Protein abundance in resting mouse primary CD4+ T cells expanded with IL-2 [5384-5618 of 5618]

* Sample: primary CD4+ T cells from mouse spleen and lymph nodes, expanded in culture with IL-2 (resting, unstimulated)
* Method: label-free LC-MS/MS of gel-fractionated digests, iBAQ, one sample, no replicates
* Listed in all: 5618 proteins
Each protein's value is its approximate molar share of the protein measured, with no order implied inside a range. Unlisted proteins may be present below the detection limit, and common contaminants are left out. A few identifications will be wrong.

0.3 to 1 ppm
5730455P16Rik (Protein Njmu-R1) [Q9CYI0]; Aasdhppt (L-aminoadipate-semialdehyde dehydrogenase-phosphopantetheinyl transferase) [Q9CQF6]; Abcb8 (Mitochondrial potassium channel ATP-binding subunit) [Q9CXJ4]; Abi2 (Abl interactor 2) [P62484]; Abl1 (Tyrosine-protein kinase ABL1) [P00520]; Akap1 (A-kinase anchor protein 1, mitochondrial) [O08715]; Alkbh8 (tRNA (carboxymethyluridine(34)-5-O)-methyltransferase ALKBH8) [Q80Y20]; Ankrd27 (Ankyrin repeat domain-containing protein 27) [Q3UMR0]; Ap4e1 (AP-4 complex subunit epsilon-1) [Q80V94]; Arap2 (Arf-GAP with Rho-GAP domain, ANK repeat and PH domain-containing protein 2) [Q8BZ05]; Arid3a (AT-rich interactive domain-containing protein 3A) [Q62431]; Asxl2 (Putative Polycomb group protein ASXL2) [Q8BZ32]; Atl1 (Atlastin-1) [Q8BH66]; Atp13a3 (Polyamine-transporting ATPase 13A3) [Q5XF89]; Atp2c1 (Calcium-transporting ATPase type 2C member 1) [Q80XR2]; Atrip (ATR-interacting protein) [Q8BMG1]; Bap1 (Ubiquitin carboxyl-terminal hydrolase BAP1) [Q99PU7]; Bcam (Basal cell adhesion molecule) [Q9R069]; Brip1 (Fanconi anemia group J protein homolog) [Q5SXJ3]; Ca2 (Carbonic anhydrase 2) [P00920]; Cacul1 (CDK2-associated and cullin domain-containing protein 1) [Q8R0X2]; Calcoco1 (Calcium-binding and coiled-coil domain-containing protein 1) [Q8CGU1]; Card6 (Caspase recruitment domain family, member 6) [E9PWH2]; Casp8ap2 (CASP8-associated protein 2) [Q9WUF3].
Cd40lg (CD40 ligand) [P27548]; Cenpc (Centromere protein C) [P49452]; Cenpi (Centromere protein I) [Q8K1K4]; Cep128 (Centrosomal protein of 128 kDa) [Q8BI22]; Cfap418 (Cilia- and flagella-associated protein 418) [Q3UJP5]; Chfr (E3 ubiquitin-protein ligase CHFR) [Q810L3]; Chuk (Inhibitor of nuclear factor kappa-B kinase subunit alpha) [Q60680]; Cish (Cytokine-inducible SH2-containing protein) [Q62225]; Ckap2 (Cytoskeleton-associated protein 2) [Q3V1H1]; Ckap2l (Cytoskeleton-associated protein 2-like) [Q7TS74]; Ctu1 (Cytoplasmic tRNA 2-thiolation protein 1) [Q99J10]; Cwf19l2 (CWF19-like protein 2) [Q8BG79]; Ddx11 (ATP-dependent DNA helicase DDX11) [Q6AXC6]; Ddx28 (Probable ATP-dependent RNA helicase DDX28) [Q9CWT6]; Dennd1c (DENN domain-containing protein 1C) [Q8CFK6]; Dhx33 (ATP-dependent RNA helicase DHX33) [Q80VY9]; Dhx40 (Probable ATP-dependent RNA helicase DHX40) [Q6PE54]; Dock9 (Dedicator of cytokinesis protein 9) [Q8BIK4]; Dop1a (Protein DOP1A) [Q8BL99]; Dus1l (tRNA-dihydrouridine(16/17) synthase [NAD(P)(+)]-like) [Q8C2P3]; Eaf1 (ELL-associated factor 1) [Q9D4C5]; Edem3 (ER degradation-enhancing alpha-mannosidase-like protein 3) [Q2HXL6]; Ehhadh (Peroxisomal bifunctional enzyme) [Q9DBM2]; Eml1 (Echinoderm microtubule-associated protein-like 1) [Q05BC3].
Exd2 (Exonuclease 3'-5' domain-containing protein 2) [Q8VEG4]; Fancg (Fanconi anemia group G protein homolog) [Q9EQR6]; Fndc3a (Fibronectin type-III domain-containing protein 3A) [Q8BX90]; Foxo3 (Forkhead box protein O3) [Q9WVH4]; Fpgs (Folylpolyglutamate synthase, mitochondrial) [P48760]; Fzr1 (Fizzy-related protein homolog) [Q9R1K5]; Galnt6 (Polypeptide N-acetylgalactosaminyltransferase 6) [Q8C7U7]; Gpatch4 (G patch domain-containing protein 4) [Q3TFK5]; Heg1 (Protein HEG homolog 1) [E9Q7X6]; Hlcs (Biotin--protein ligase) [Q920N2]; Hmgxb4 (High mobility group protein 2-like 1) [Q80Y32]; Hps6 (BLOC-2 complex member HPS6) [Q8BLY7]; Hspa2 (Heat shock-related 70 kDa protein 2) [P17156]; Ing3 (Inhibitor of growth protein 3) [Q8VEK6]; Inppl1 (Phosphatidylinositol 3,4,5-trisphosphate 5-phosphatase 2) [Q6P549]; Ireb2 (Iron-responsive element-binding protein 2) [Q811J3]; Irf1 (Interferon regulatory factor 1) [P15314]; Itfg2 (KICSTOR complex protein ITFG2) [Q91WI7]; Itprip (Inositol 1,4,5-trisphosphate receptor-interacting protein) [Q3TNL8]; Jup (Junction plakoglobin) [Q02257]; Kansl2 (KAT8 regulatory NSL complex subunit 2) [Q8BQR4]; Kiaa0319l (Dyslexia-associated protein KIAA0319-like protein) [Q8K135]; Kidins220 (Kinase D-interacting substrate of 220 kDa) [E9Q9B7]; Kif3a (Kinesin-like protein KIF3A) [P28741].
Kifap3 (Kinesin-associated protein 3) [P70188]; Klc2 (Kinesin light chain 2) [O88448]; Kptn (KICSTOR complex protein kaptin) [Q8VCX6]; Lamc1 (Laminin subunit gamma-1) [P02468]; Lmtk2 (Serine/threonine-protein kinase LMTK2) [Q3TYD6]; Lrr1 (Leucine-rich repeat protein 1) [D3YY91]; Maged2 (Melanoma-associated antigen D1) [Q9ER67]; Map3k1 (Mitogen-activated protein kinase kinase kinase 1) [P53349]; Mettl17 (Ribosome assembly protein METTL17, mitochondrial) [Q3U2U7]; Mfap3l/Mfap3 (Microfibrillar-associated protein 3-like) [Q9D3X9]; Mib1 (E3 ubiquitin-protein ligase MIB1) [Q80SY4]; Micu2 (Calcium uptake protein 2, mitochondrial) [Q8CD10]; Mllt10 (Protein AF-10) [O54826]; Mlycd (Malonyl-CoA decarboxylase, mitochondrial) [Q99J39]; Mospd2 (Motile sperm domain-containing protein 2) [Q9CWP6]; Mtbp (Mdm2-binding protein) [Q8BJS8]; Mthfr (Methylenetetrahydrofolate reductase (NADPH)) [Q9WU20]; Myh10 (Myosin-10) [Q61879]; Mysm1 (Deubiquitinase MYSM1) [Q69Z66]; Nadk (NAD kinase) [P58058]; Nf1 (Neurofibromin) [Q04690]; Nfatc3 (Nuclear factor of activated T-cells, cytoplasmic 3) [P97305]; Nfx1 (Transcriptional repressor NF-X1) [B1AY10]; Nkap (NF-kappa-B-activating protein) [Q9D0F4].
Notch1 (Neurogenic locus notch homolog protein 1) [Q01705]; Notch2 (Neurogenic locus notch homolog protein 2) [O35516]; Nrp1 (Neuropilin-1) [P97333]; Nsd1 (Histone-lysine N-methyltransferase, H3 lysine-36 specific) [O88491]; Nufip1 (FMR1-interacting protein NUFIP1) [Q9QXX8]; Osbpl3 (Oxysterol-binding protein-related protein 3) [Q9DBS9]; Otud5 (OTU domain-containing protein 5) [Q3U2S4]; Pdpr (Pyruvate dehydrogenase phosphatase regulatory subunit, mitochondrial) [Q7TSQ8]; Pi4k2a (Phosphatidylinositol 4-kinase type 2-alpha) [Q2TBE6]; Pik3ca (Phosphatidylinositol 4,5-bisphosphate 3-kinase catalytic subunit alpha isoform) [P42337]; Pik3r2 (Phosphatidylinositol 3-kinase regulatory subunit beta) [O08908]; Pls3 (Plastin-3) [Q99K51]; Polk (DNA polymerase kappa) [Q9QUG2]; Ppp1r13b (Apoptosis-stimulating of p53 protein 1) [Q62415]; Prr11 (Proline-rich protein 11) [Q8BHE0]; Ptpn12 (Tyrosine-protein phosphatase non-receptor type 12) [P35831]; Rad54l (DNA repair and recombination protein RAD54-like) [P70270]; Rb1cc1 (RB1-inducible coiled-coil protein 1) [Q9ESK9]; Rbl2 (Retinoblastoma-like protein 2) [Q64700]; Rbm4b (RNA-binding protein 4B) [Q8VE92]; Rce1 (CAAX prenyl protease 2) [P57791]; Relch (RAB11-binding protein RELCH) [Q148V7]; Resf1 (Retroelement silencing factor 1) [Q5DTW7]; Rfx5 (DNA-binding protein Rfx5) [Q9JL61].
Rgs1 (Regulator of G-protein signaling 1) [Q9JL25]; Riok2 (Serine/threonine-protein kinase RIO2) [Q9CQS5]; Rnf168 (E3 ubiquitin-protein ligase RNF168) [Q80XJ2]; Rpap2 (Putative RNA polymerase II subunit B1 CTD phosphatase Rpap2) [Q8VC34]; Rpf1 (Ribosome production factor 1) [Q7TND5]; Rxrb (Retinoic acid receptor RXR-beta) [P28704]; Samd9l (Sterile alpha motif domain-containing protein 9-like) [Q69Z37]; Sema7a (Semaphorin-7A) [Q9QUR8]; Senp6 (Sentrin-specific protease 6) [Q6P7W0]; Slc27a4 (Long-chain fatty acid transport protein 4) [Q91VE0]; Slc35f2 (Solute carrier family 35 member F2) [Q7TML3]; Smg5 (Nonsense-mediated mRNA decay factor SMG5) [Q6ZPY2]; Spdl1 (Protein Spindly) [Q923A2]; Stil (SCL-interrupting locus protein homolog) [Q60988]; Stx17 (Syntaxin-17) [Q9D0I4]; Styx (Serine/threonine/tyrosine-interacting protein) [Q60969]; Syne2 (Nesprin-2) [Q6ZWQ0]; Tab2 (TGF-beta-activated kinase 1 and MAP3K7-binding protein 2) [Q99K90]; Tada3 (Transcriptional adapter 3) [Q8R0L9]; Tanc1 (Protein TANC1) [Q0VGY8]; Tbc1d2b (TBC1 domain family member 2B) [Q3U0J8]; Tbc1d8b (TBC1 domain family member 8B) [A3KGB4]; Tnfrsf9 (Tumor necrosis factor receptor superfamily member 9) [P20334]; Tnfsf8 (Tumor necrosis factor ligand superfamily member 8) [P32972].
Tom1 (Target of Myb1 membrane trafficking protein) [O88746]; Traf3 (TNF receptor-associated factor 3) [Q60803]; Trank1 (TPR and ankyrin repeat-containing protein 1) [Q8BV79]; Trim27 (Zinc finger protein RFP) [Q62158]; Trio (Triple functional domain protein) [Q0KL02]; Tsc1 (Hamartin) [Q9EP53]; Tubgcp5 (Gamma-tubulin complex component 5) [Q8BKN5]; Ube3b (Ubiquitin-protein ligase E3B) [Q9ES34]; Upf3b (UPF3 regulator of nonsense transcripts homolog B (yeast)) [Q3ULL6]; Vps13b (Intermembrane lipid transfer protein VPS13B) [Q80TY5]; Wdr24 (GATOR2 complex protein WDR24) [Q8CFJ9]; Wwp2 (NEDD4-like E3 ubiquitin-protein ligase WWP2) [Q9DBH0]; Yeats2 (YEATS domain-containing protein 2) [Q3TUF7]; Zdhhc21 (Palmitoyltransferase ZDHHC21) [Q9D270]; Zmiz2 (Zinc finger MIZ domain-containing protein 2) [Q8CIE2]; Znf106 (Zinc finger protein 106) [O88466]; Znf24 (Zinc finger protein 24) [Q91VN1]; Znf451 (E3 SUMO-protein ligase ZNF451) [Q8C0P7]; Zranb3 (DNA annealing helicase and endonuclease ZRANB3) [Q6NZP1]; Zswim8 (Zinc finger SWIM domain-containing protein 8) [Q3UHH1].

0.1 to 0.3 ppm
Aars2 (Alanine--tRNA ligase, mitochondrial) [Q14CH7]; Acad10 (Acyl-CoA dehydrogenase family member 10) [Q8K370]; Actn2 (Alpha-actinin-2) [Q9JI91]; Akap11 (A kinase anchor protein 11) [E9Q777]; Ankrd11 (Ankyrin repeat domain-containing protein 11) [E9Q4F7]; Ano10 (Anoctamin-10) [Q8BH79]; Arhgap11a (Rho GTPase-activating protein 11A) [Q80Y19]; Arid5b (AT-rich interactive domain-containing protein 5B) [Q8BM75]; Bltp1 (Bridge-like lipid transfer protein family member 1) [A2AAE1]; Bltp3a (Bridge-like lipid transfer protein family member 3A) [B2KF50]; Cadm1 (Cell adhesion molecule 1) [Q8R5M8]; Cbx6 (Chromobox protein homolog 6) [Q9DBY5]; Cdyl (Chromodomain Y-like protein) [Q9WTK2]; Chst12 (Carbohydrate sulfotransferase 12) [Q99LL3]; Ckap4 (Cytoskeleton-associated protein 4) [Q8BMK4]; Coq5 (2-methoxy-6-polyprenyl-1,4-benzoquinol methylase, mitochondrial) [Q9CXI0].
Ctnna2 (Catenin alpha-2) [Q61301]; Cux1 (Protein CASP) [P70403]; Dbn1 (Drebrin) [Q9QXS6]; Ddx59 (Probable ATP-dependent RNA helicase DDX59) [Q9DBN9]; Dnah3 (Dynein axonemal heavy chain 3) [Q8BW94]; Dot1l (Histone-lysine N-methyltransferase, H3 lysine-79 specific) [Q6XZL8]; Engase (Cytosolic endo-beta-N-acetylglucosaminidase) [Q8BX80]; Exog (Nuclease EXOG, mitochondrial) [Q8C163]; Fbxo11 (F-box only protein 11) [Q7TPD1]; Flnc (Filamin-C) [Q8VHX6]; Fyttd1 (UAP56-interacting factor) [Q91Z49]; Gdpgp1 (GDP-D-glucose phosphorylase 1) [Q3TLS3]; Ice2 (Little elongation complex subunit 2) [Q3UZ18]; Ifit3 (Interferon-induced protein with tetratricopeptide repeats 3) [Q64345]; Iigp1c (Interferon inducible GTPase 1C) [Q3UED7]; Itga5 (Integrin alpha-5) [P11688].
Mfn1 (Mitofusin-1) [Q811U4]; Nepro (Nucleolus and neural progenitor protein) [Q8R2U2]; Phf20l1 (PHD finger protein 20-like protein 1) [Q8CCJ9]; Phf21a (PHD finger protein 21A) [Q6ZPK0]; Plekhg2 (Pleckstrin homology domain-containing family G member 2) [Q6KAU7]; Plxna1 (Plexin-A1) [P70206]; Pnpla7 (Patatin-like phospholipase domain-containing protein 7) [A2AJ88]; Ppic (Peptidyl-prolyl cis-trans isomerase C) [P30412]; Ptprj (Receptor-type tyrosine-protein phosphatase eta) [Q64455]; R3hdm1 (R3H domain containing 1) [E9Q9Q2]; Ralgapa2 (Ral GTPase-activating protein subunit alpha-2) [A3KGS3]; Rassf1 (Ras association domain-containing protein 1) [Q99MK9]; Rbm28 (RNA-binding protein 28) [Q8CGC6]; Relb (Transcription factor RelB) [Q04863]; Rexo1 (RNA exonuclease 1 homolog) [Q7TT28]; Rlf (Rearranged L-myc fusion sequence) [E9Q532].
Ryr2 (Ryanodine receptor 2) [E9Q401]; Sbno2 (Protein strawberry notch homolog 2) [Q7TNB8]; Sgo2a (Shugoshin 2A) [Q7TSY8]; Smug1 (Single-strand selective monofunctional uracil DNA glycosylase) [Q6P5C5]; Sort1 (Sortilin) [Q6PHU5]; Tnfaip3 (Tumor necrosis factor alpha-induced protein 3) [Q60769]; Tnks2 (Poly [ADP-ribose] polymerase tankyrase-2) [Q3UES3]; Topors (E3 ubiquitin-protein ligase Topors) [Q80Z37]; Ttyh3 (Protein tweety homolog 3) [Q6P5F7]; Upf3a (UPF3 regulator of nonsense transcripts homolog A (Yeast)) [Q3ULJ3]; Vps13d (Vacuolar protein sorting 13D) [B1ART1]; Vps8 (Vacuolar protein sorting-associated protein 8 homolog) [Q0P5W1]; Wdr62 (WD repeat-containing protein 62) [Q3U3T8]; Zfpm1 (Zinc finger protein ZFPM1) [O35615]; Znf263 (Zinc finger protein 263) [Q8CF60]; Zranb1 (Ubiquitin thioesterase Zranb1) [Q7M760].

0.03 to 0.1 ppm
C2cd3 (C2 domain-containing protein 3) [Q52KB6]; Cpd (Carboxypeptidase D) [O89001]; Dgkd (Diacylglycerol kinase delta) [E9PUQ8]; Edrf1 (Erythroid differentiation-related factor 1) [Q6GQV7]; Eif2ak4 (eIF-2-alpha kinase GCN2) [Q9QZ05]; Kif18a (Kinesin-like protein KIF18A) [Q91WD7]; Zfp646 (Zinc finger protein 646) [Q6NV66].